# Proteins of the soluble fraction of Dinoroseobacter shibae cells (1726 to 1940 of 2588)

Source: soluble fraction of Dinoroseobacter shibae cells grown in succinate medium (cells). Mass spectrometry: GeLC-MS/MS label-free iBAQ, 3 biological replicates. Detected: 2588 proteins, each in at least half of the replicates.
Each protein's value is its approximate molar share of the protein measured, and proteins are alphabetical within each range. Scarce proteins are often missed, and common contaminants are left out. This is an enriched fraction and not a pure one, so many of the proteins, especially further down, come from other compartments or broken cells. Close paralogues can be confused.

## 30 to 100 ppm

| id | name |
| --- | --- |
| Dshi_0059 | DNA translocase[Dinoroseobacter shibae DFL-12 DSM 16493] |
| Dshi_0087 | iojap-like protein[Dinoroseobacter shibae DFL-12 DSM 16493] |
| Dshi_0158 | cobaltochelatase[Dinoroseobacter shibae DFL-12 DSM 16493] |
| Dshi_0163 | chromosome segregation protein SMC[Dinoroseobacter shibae DFL-12 DSM 16493] |
| Dshi_0192 | 2-amino-4-hydroxy-6-[Dinoroseobacter shibae DFL-12 DSM 16493] |
| Dshi_0283 | DUF5615 domain-containing protein |
| Dshi_0313 | AAA ATPase central domain protein[Dinoroseobacter shibae DFL-12 DSM 16493] |
| Dshi_0321 | glutamate/glutamine/aspartate/asparagine ABC[Dinoroseobacter shibae DFL-12 DSM 16493] |
| Dshi_0322 | putative phosphatase[Dinoroseobacter shibae DFL-12 DSM 16493] |
| Dshi_0433 | ornithine carbamoyltransferase[Dinoroseobacter shibae DFL-12 DSM 16493] |
| Dshi_0468 | DUF3108 domain-containing protein |
| Dshi_0587 | putative transcriptional regulator[Dinoroseobacter shibae DFL-12 DSM 16493] |
| Dshi_0590 | D-isomer specific 2-hydroxyacid dehydrogenase[Dinoroseobacter shibae DFL-12 DSM 16493] |
| Dshi_0638 | ABC-A-subfamily transporter[Dinoroseobacter shibae DFL-12 DSM 16493] |
| Dshi_0670 | haloacid dehalogenase domain protein hydrolase[Dinoroseobacter shibae DFL-12 DSM 16493] |
| Dshi_0702 | WbqC-like family protein[Dinoroseobacter shibae DFL-12 DSM 16493] |
| Dshi_0704 | pyridoxal-phosphate-dependent aminotransferase[Dinoroseobacter shibae DFL-12 DSM 16493] |
| Dshi_0804 | glucose-methanol-choline oxidoreductase[Dinoroseobacter shibae DFL-12 DSM 16493] |
| Dshi_0851 | protein of unknown function DUF159[Dinoroseobacter shibae DFL-12 DSM 16493] |
| Dshi_0852 | lipid A ABC exporter family[Dinoroseobacter shibae DFL-12 DSM 16493] |
| Dshi_0886 | transcriptional regulator[Dinoroseobacter shibae DFL-12 DSM 16493] |
| Dshi_1110 | conserved hypothetical protein[Dinoroseobacter shibae DFL-12 DSM 16493] |
| Dshi_1159 | Hedgehog/Intein (Hint) domain-containing protein |
| Dshi_1272 | oxidoreductase domain protein[Dinoroseobacter shibae DFL-12 DSM 16493] |
| Dshi_1301 | carbamoyl-phosphate synthase L chain[Dinoroseobacter shibae DFL-12 DSM 16493] |
| Dshi_1303 | hydroxymethylglutaryl-CoA lyase[Dinoroseobacter shibae DFL-12 DSM 16493] |
| Dshi_1357 | ABC transporter related[Dinoroseobacter shibae DFL-12 DSM 16493] |
| Dshi_1375 | ornithine decarboxylase[Dinoroseobacter shibae DFL-12 DSM 16493] |
| Dshi_1472 | phospholipid/glycerol acyltransferase[Dinoroseobacter shibae DFL-12 DSM 16493] |
| Dshi_1690 | precorrin-6A reductase[Dinoroseobacter shibae DFL-12 DSM 16493] |
| Dshi_1731 | DUF4167 domain-containing protein |
| Dshi_1787 | DUF192 domain-containing protein |
| Dshi_1852 | putative thioredoxin[Dinoroseobacter shibae DFL-12 DSM 16493] |
| Dshi_2019 | putative glutamate synthase |
| Dshi_2072 | putative Gluconate 2-dehydrogenase flavoprotein[Dinoroseobacter shibae DFL-12 DSM 16493] |
| Dshi_2192 | UvrABC system protein B[Dinoroseobacter shibae DFL-12 DSM 16493] |
| Dshi_2244 | DNA repair protein MmcB-related protein |
| Dshi_2347 | transcriptional regulator, LysR family[Dinoroseobacter shibae DFL-12 DSM 16493] |
| Dshi_2349 | putative iron-binding protein iscA[Dinoroseobacter shibae DFL-12 DSM 16493] |
| Dshi_2377 | dTDP-glucose 4,6-dehydratase |
| Dshi_2423 | UDP-N-acetylglucosamine--N-acetylmuramyl-[Dinoroseobacter shibae DFL-12 DSM 16493] |
| Dshi_2490 | citrate lyase[Dinoroseobacter shibae DFL-12 DSM 16493] |
| Dshi_2512 | tRNA-dihydrouridine synthase A[Dinoroseobacter shibae DFL-12 DSM 16493] |
| Dshi_2623 | peptidase M48[Dinoroseobacter shibae DFL-12 DSM 16493] |
| Dshi_2698 | putative high-affinity branched-chain amino acid[Dinoroseobacter shibae DFL-12 DSM 16493] |
| Dshi_2739 | putative thiamine pyrophosphokinase[Dinoroseobacter shibae DFL-12 DSM 16493] |
| Dshi_2791 | 5-bromo-4-chloroindolyl phosphate hydrolysis protein |
| Dshi_2850 | putative ATPase[Dinoroseobacter shibae DFL-12 DSM 16493] |
| Dshi_2895 | FAD-binding PCMH-type domain-containing protein |
| Dshi_2915 | Nudix hydrolase domain-containing protein |
| Dshi_2932 | H-type lectin domain-containing protein |
| Dshi_2961 | ABC transporter ATP binding protein[Dinoroseobacter shibae DFL-12 DSM 16493] |
| Dshi_2991 | DUF1643 domain-containing protein |
| Dshi_3018 | protein of unknown function DUF1523[Dinoroseobacter shibae DFL-12 DSM 16493] |
| Dshi_3055 | protein of unknown function DUF214[Dinoroseobacter shibae DFL-12 DSM 16493] |
| Dshi_3064 | DNA-3-methyladenine glycosylase 1[Dinoroseobacter shibae DFL-12 DSM 16493] |
| Dshi_3070 | methyltransferase type 11[Dinoroseobacter shibae DFL-12 DSM 16493] |
| Dshi_3086 | metallo-beta-lactamase family protein[Dinoroseobacter shibae DFL-12 DSM 16493] |
| Dshi_3124 | transcriptional regulatory protein QseB[Dinoroseobacter shibae DFL-12 DSM 16493] |
| Dshi_3161 | cytochrome c-type protein NapC[Dinoroseobacter shibae DFL-12 DSM 16493] |
| Dshi_3259 | Uncharacterized protein |
| Dshi_3338 | penicillin-insensitive murein endopeptidase[Dinoroseobacter shibae DFL-12 DSM 16493] |
| Dshi_3365 | flagellar hook capping protein FlgD[Dinoroseobacter shibae DFL-12 DSM 16493] |
| Dshi_3404 | HMA domain-containing protein |
| Dshi_3406 | ErfK/YbiS/YcfS/YnhG family protein[Dinoroseobacter shibae DFL-12 DSM 16493] |
| Dshi_3410 | thiol:disulfide interchange protein DsbE[Dinoroseobacter shibae DFL-12 DSM 16493] |
| Dshi_3433 | putative PAS/PAC sensor protein[Dinoroseobacter shibae DFL-12 DSM 16493] |
| Dshi_3436 | nucleotidyl transferase[Dinoroseobacter shibae DFL-12 DSM 16493] |
| Dshi_3478 | 4-carboxymuconolactone decarboxylase[Dinoroseobacter shibae DFL-12 DSM 16493] |
| Dshi_3504 | magnesium-chelatase 30 kDa subunit[Dinoroseobacter shibae DFL-12 DSM 16493] |
| Dshi_3508 | phytoene dehydrogenase[Dinoroseobacter shibae DFL-12 DSM 16493] |
| Dshi_3538 | magnesium-protoporphyrin O-methyltransferase[Dinoroseobacter shibae DFL-12 DSM 16493] |
| Dshi_3549 | glycerophosphoryl diester phosphodiesterase[Dinoroseobacter shibae DFL-12 DSM 16493] |
| Dshi_3584 | RNA polymerase sigma-54 factor[Dinoroseobacter shibae DFL-12 DSM 16493] |
| Dshi_3628 | Secreted protein |
| Dshi_3647 | conjugation TrbI family protein[Dinoroseobacter shibae DFL-12 DSM 16493] |
| Dshi_3811 | fumarylacetoacetase[Dinoroseobacter shibae DFL-12 DSM 16493] |
| Dshi_3828 | transcriptional regulator PaaX[Dinoroseobacter shibae DFL-12 DSM 16493] |
| Dshi_3888 | L-amino-acid oxidase[Dinoroseobacter shibae DFL-12 DSM 16493] |
| Dshi_3970 | transcriptional regulator[Dinoroseobacter shibae DFL-12 DSM 16493] |
| Dshi_3989 | relaxase/mobilization nuclease family protein[Dinoroseobacter shibae DFL-12 DSM 16493] |
| Dshi_4121 | glycosyl transferase family 2[Dinoroseobacter shibae DFL-12 DSM 16493] |
| Dshi_4159 | alcohol dehydrogenase GroES domain protein[Dinoroseobacter shibae DFL-12 DSM 16493] |
| Dshi_4207 | protein of unknown function DUF900 hydrolase[Dinoroseobacter shibae DFL-12 DSM 16493] |
| miaA | tRNA dimethylallyltransferase |
| plsX | Phosphate acyltransferase |
| recR | Recombination protein RecR |
| rsmA | Ribosomal RNA small subunit methyltransferase A |

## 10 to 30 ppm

| id | protein name |
| --- | --- |
| ctaA | Heme A synthase |
| Dshi_0090 | peptidase M23B[Dinoroseobacter shibae DFL-12 DSM 16493] |
| Dshi_0110 | protein of unknown function DUF188[Dinoroseobacter shibae DFL-12 DSM 16493] |
| Dshi_0139 | type I secretion system ATPase[Dinoroseobacter shibae DFL-12 DSM 16493] |
| Dshi_0148 | GCN5-related N-acetyltransferase[Dinoroseobacter shibae DFL-12 DSM 16493] |
| Dshi_0226 | protein of unknown function DUF1244[Dinoroseobacter shibae DFL-12 DSM 16493] |
| Dshi_0305 | preprotein translocase, SecY subunit[Dinoroseobacter shibae DFL-12 DSM 16493] |
| Dshi_0367 | amine oxidase[Dinoroseobacter shibae DFL-12 DSM 16493] |
| Dshi_0388 | ribose import ATP-binding protein rbsA[Dinoroseobacter shibae DFL-12 DSM 16493] |
| Dshi_0469 | Uncharacterized protein |
| Dshi_0478 | extracellular solute-binding protein family 3[Dinoroseobacter shibae DFL-12 DSM 16493] |
| Dshi_0484 | 40-residue YVTN family beta-propeller repeat[Dinoroseobacter shibae DFL-12 DSM 16493] |
| Dshi_0550 | transcriptional regulator[Dinoroseobacter shibae DFL-12 DSM 16493] |
| Dshi_0623 | oxidoreductase molybdopterin binding[Dinoroseobacter shibae DFL-12 DSM 16493] |
| Dshi_0627 | basic organic compound ABC-transporter[Dinoroseobacter shibae DFL-12 DSM 16493] |
| Dshi_0690 | isochorismatase[Dinoroseobacter shibae DFL-12 DSM 16493] |
| Dshi_0700 | AMP-dependent synthetase and ligase[Dinoroseobacter shibae DFL-12 DSM 16493] |
| Dshi_0722 | Uncharacterized protein |
| Dshi_0754 | methyltransferase type 11[Dinoroseobacter shibae DFL-12 DSM 16493] |
| Dshi_0808 | MltA-interacting MipA family protein[Dinoroseobacter shibae DFL-12 DSM 16493] |
| Dshi_0842 | transcriptional regulator[Dinoroseobacter shibae DFL-12 DSM 16493] |
| Dshi_0856 | protein of unknown function DUF404[Dinoroseobacter shibae DFL-12 DSM 16493] |
| Dshi_0857 | transglutaminase domain protein[Dinoroseobacter shibae DFL-12 DSM 16493] |
| Dshi_0868 | putative peptidase[Dinoroseobacter shibae DFL-12 DSM 16493] |
| Dshi_0896 | Uncharacterized protein |
| Dshi_0948 | L-lactate dehydrogenase[Dinoroseobacter shibae DFL-12 DSM 16493] |
| Dshi_0960 | transcriptional regulator[Dinoroseobacter shibae DFL-12 DSM 16493] |
| Dshi_0971 | ABC transporter related[Dinoroseobacter shibae DFL-12 DSM 16493] |
| Dshi_1051 | MmgE/PrpD family protein[Dinoroseobacter shibae DFL-12 DSM 16493] |
| Dshi_1138 | DNA protecting protein DprA[Dinoroseobacter shibae DFL-12 DSM 16493] |
| Dshi_1164 | Ancillary SecYEG translocon subunit/Cell division coordinator CpoB TPR domain-containing protein |
| Dshi_1254 | glyceraldehyde-3-phosphate dehydrogenase[Dinoroseobacter shibae DFL-12 DSM 16493] |
| Dshi_1269 | thiamine pyrophosphate protein central region[Dinoroseobacter shibae DFL-12 DSM 16493] |
| Dshi_1300 | propionyl-CoA carboxylase[Dinoroseobacter shibae DFL-12 DSM 16493] |
| Dshi_1326 | NADH-ubiquinone oxidoreductase chain 4L[Dinoroseobacter shibae DFL-12 DSM 16493] |
| Dshi_1360 | protein of unknown function DUF1486[Dinoroseobacter shibae DFL-12 DSM 16493] |
| Dshi_1500 | outer membrane chaperone Skp[Dinoroseobacter shibae DFL-12 DSM 16493] |
| Dshi_1510 | ATP-dependent DNA helicase[Dinoroseobacter shibae DFL-12 DSM 16493] |
| Dshi_1528 | YicC family protein |
| Dshi_1540 | protease[Dinoroseobacter shibae DFL-12 DSM 16493] |
| Dshi_1546 | DUF502 domain-containing protein |
| Dshi_1550 | putative regulatory protein[Dinoroseobacter shibae DFL-12 DSM 16493] |
| Dshi_1571 | Lipoprotein |
| Dshi_1581 | hypoxanthine phosphoribosyltransferase[Dinoroseobacter shibae DFL-12 DSM 16493] |
| Dshi_1583 | lipoyl synthase[Dinoroseobacter shibae DFL-12 DSM 16493] |
| Dshi_1616 | beta ketoacyl synthase[Dinoroseobacter shibae DFL-12 DSM 16493] |
| Dshi_1644 | histidine kinase[Dinoroseobacter shibae DFL-12 DSM 16493] |
| Dshi_1734 | DUF1499 domain-containing protein |
| Dshi_1835 | putative transcriptional regulator[Dinoroseobacter shibae DFL-12 DSM 16493] |
| Dshi_1850 | DUF1223 domain-containing protein |
| Dshi_1874 | putative regulatory protein[Dinoroseobacter shibae DFL-12 DSM 16493] |
| Dshi_1878 | Nonspecific acid phosphatase |
| Dshi_1923 | Uncharacterized protein |
| Dshi_2031 | putative TRAP-type C4-dicarboxylate transport[Dinoroseobacter shibae DFL-12 DSM 16493] |
| Dshi_2049 | ABC transporter ATP-binding protein[Dinoroseobacter shibae DFL-12 DSM 16493] |
| Dshi_2056 | Nudix hydrolase domain-containing protein |
| Dshi_2058 | short chain dehydrogenase / reductase[Dinoroseobacter shibae DFL-12 DSM 16493] |
| Dshi_2059 | Kinase |
| Dshi_2064 | N-acetyltransferase domain-containing protein |
| Dshi_2227 | putative FAD dependent oxidoreductase[Dinoroseobacter shibae DFL-12 DSM 16493] |
| Dshi_2271 | transcriptional regulator[Dinoroseobacter shibae DFL-12 DSM 16493] |
| Dshi_2286 | HTH marR-type domain-containing protein |
| Dshi_2293 | secretion protein[Dinoroseobacter shibae DFL-12 DSM 16493] |
| Dshi_2306 | putative transcriptional regulator[Dinoroseobacter shibae DFL-12 DSM 16493] |
| Dshi_2415 | UDP-3-O-[3-hydroxymyristoyl] N-acetylglucosamine[Dinoroseobacter shibae DFL-12 DSM 16493] |
| Dshi_2447 | putative mandelate racemase/muconate lactonizing[Dinoroseobacter shibae DFL-12 DSM 16493] |
| Dshi_2488 | HTH cro/C1-type domain-containing protein |
| Dshi_2514 | Uncharacterized protein |
| Dshi_2570 | transcriptional regulator[Dinoroseobacter shibae DFL-12 DSM 16493] |
| Dshi_2577 | putative RNA methylase[Dinoroseobacter shibae DFL-12 DSM 16493] |
| Dshi_2585 | Copper-binding protein |
| Dshi_2608 | putative oxidoreductase[Dinoroseobacter shibae DFL-12 DSM 16493] |
| Dshi_2613 | low molecular weight[Dinoroseobacter shibae DFL-12 DSM 16493] |
| Dshi_2622 | DUF6455 domain-containing protein |
| Dshi_2708 | sensor hybrid histidine kinase[Dinoroseobacter shibae DFL-12 DSM 16493] |
| Dshi_2715 | putative ATP-dependent RNA helicase[Dinoroseobacter shibae DFL-12 DSM 16493] |
| Dshi_2803 | putative 5-nucleotidase[Dinoroseobacter shibae DFL-12 DSM 16493] |
| Dshi_2889 | putative peptidase[Dinoroseobacter shibae DFL-12 DSM 16493] |
| Dshi_2896 | FAD-binding oxidoreductase/transferase[Dinoroseobacter shibae DFL-12 DSM 16493] |
| Dshi_2917 | Amidohydrolase-related domain-containing protein |
| Dshi_2957 | DNA polymerase III subunit alpha[Dinoroseobacter shibae DFL-12 DSM 16493] |
| Dshi_2988 | UPF0145 protein Dshi_2988 |
| Dshi_3045 | putative glycosyl transferase[Dinoroseobacter shibae DFL-12 DSM 16493] |
| Dshi_3068 | transcriptional regulator[Dinoroseobacter shibae DFL-12 DSM 16493] |
| Dshi_3083 | protein of unknown function DUF179[Dinoroseobacter shibae DFL-12 DSM 16493] |
| Dshi_3137 | Putative 4-hydroxy-4-methyl-2-oxoglutarate aldolase |
| Dshi_3214 | cas3: CRISPR-associated helicase Cas3[Dinoroseobacter shibae DFL-12 DSM 16493] |
| Dshi_3268 | putative coenzyme F420 hydrogenase[Dinoroseobacter shibae DFL-12 DSM 16493] |
| Dshi_3283 | molybdopterin-guanine dinucleotide biosynthesis[Dinoroseobacter shibae DFL-12 DSM 16493] |
| Dshi_3285 | putative thioredoxin[Dinoroseobacter shibae DFL-12 DSM 16493] |
| Dshi_3292 | Glycosyl transferase family 2 |
| Dshi_3330 | formyl-CoA transferase[Dinoroseobacter shibae DFL-12 DSM 16493] |
| Dshi_3332 | sensor histidine kinase/response regulator[Dinoroseobacter shibae DFL-12 DSM 16493] |
| Dshi_3358 | protein of unknown function DUF1217[Dinoroseobacter shibae DFL-12 DSM 16493] |
| Dshi_3373 | chromosomal replication initiation protein[Dinoroseobacter shibae DFL-12 DSM 16493] |
| Dshi_3381 | POTRA domain-containing protein |
| Dshi_3390 | metallophosphoesterase[Dinoroseobacter shibae DFL-12 DSM 16493] |
| Dshi_3409 | cytochrome c-type biogenesis protein CycL[Dinoroseobacter shibae DFL-12 DSM 16493] |
| Dshi_3411 | cytochrome c-type biogenesis protein CycK[Dinoroseobacter shibae DFL-12 DSM 16493] |
| Dshi_3429 | metal dependent phosphohydrolase[Dinoroseobacter shibae DFL-12 DSM 16493] |
| Dshi_3444 | membrane-bound lytic murein transglycosylase A[Dinoroseobacter shibae DFL-12 DSM 16493] |
| Dshi_3477 | protocatechuate 3,4-dioxygenase beta chain[Dinoroseobacter shibae DFL-12 DSM 16493] |
| Dshi_3507 | glutaredoxin-3[Dinoroseobacter shibae DFL-12 DSM 16493] |
| Dshi_3515 | hydroxyneurosporene methyltransferase[Dinoroseobacter shibae DFL-12 DSM 16493] |
| Dshi_3543 | Uncharacterized protein |
| Dshi_3585 | ATPase[Dinoroseobacter shibae DFL-12 DSM 16493] |
| Dshi_3654 | Reverse transcriptase domain-containing protein |
| Dshi_3695 | type III restriction protein res subunit[Dinoroseobacter shibae DFL-12 DSM 16493] |
| Dshi_3713 | TIGR02444 family protein |
| Dshi_3722 | AMP-dependent synthetase and ligase[Dinoroseobacter shibae DFL-12 DSM 16493] |
| Dshi_3802 | hydrogen peroxide sensing transcriptional[Dinoroseobacter shibae DFL-12 DSM 16493] |
| Dshi_3826 | enoyl-CoA hydratase (PaaF) and 3-hydroxyacyl-CoA[Dinoroseobacter shibae DFL-12 DSM 16493] |
| Dshi_3859 | Lipoprotein |
| Dshi_3973 | lytic transglycosylase catalytic[Dinoroseobacter shibae DFL-12 DSM 16493] |
| Dshi_3982 | conjugation TrbI family protein[Dinoroseobacter shibae DFL-12 DSM 16493] |
| Dshi_4134 | glycosyltransferase 28 domain[Dinoroseobacter shibae DFL-12 DSM 16493] |
| Dshi_4136 | polysaccharide pyruvyl transferase[Dinoroseobacter shibae DFL-12 DSM 16493] |
| Dshi_4155 | Ig-like SoxY domain-containing protein |
| Dshi_4171 | periplasmic glucan biosynthesis protein MdoG[Dinoroseobacter shibae DFL-12 DSM 16493] |
| Dshi_4190 | YncE family protein |
| Dshi_4214 | replication initiation protein RepB[Dinoroseobacter shibae DFL-12 DSM 16493] |
| Dshi_4218 | Uncharacterized protein |
| Dshi_5003 | AB hydrolase-1 domain-containing protein |
| folE2 | GTP cyclohydrolase FolE2 |
| ispE | 4-diphosphocytidyl-2-C-methyl-D-erythritol kinase |
| lipB | Octanoyltransferase |
| rlmH | Ribosomal RNA large subunit methyltransferase H |